Gallus gallus SLC30A1 (Solute carrier family 30 member 1) [F1NHZ7]

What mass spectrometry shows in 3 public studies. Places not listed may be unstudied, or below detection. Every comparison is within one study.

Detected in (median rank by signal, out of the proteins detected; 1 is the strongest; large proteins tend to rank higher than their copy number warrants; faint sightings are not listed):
- liver	#2200 of 5300 (1 study)

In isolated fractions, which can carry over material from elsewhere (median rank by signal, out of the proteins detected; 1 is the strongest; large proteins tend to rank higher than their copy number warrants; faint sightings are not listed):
- DT40 cells, chromatin	#670 of 3800 (1 study)

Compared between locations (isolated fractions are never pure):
- migrasomes (collagen) vs cell body [Gallus gallus embryo cells]: 2.9× higher (n=3)